## Daphnia magna APZ42_024670 (Transforming protein RhoA) [A0A0P5XXG2]

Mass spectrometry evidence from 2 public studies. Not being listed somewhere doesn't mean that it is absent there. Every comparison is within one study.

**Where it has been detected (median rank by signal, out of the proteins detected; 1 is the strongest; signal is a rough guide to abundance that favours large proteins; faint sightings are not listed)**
gut | no. 680 of 5000 (1 study)
whole organism | no. 1400 of 2300 (1 study)
whole body | no. 2300 of 4400 (1 study)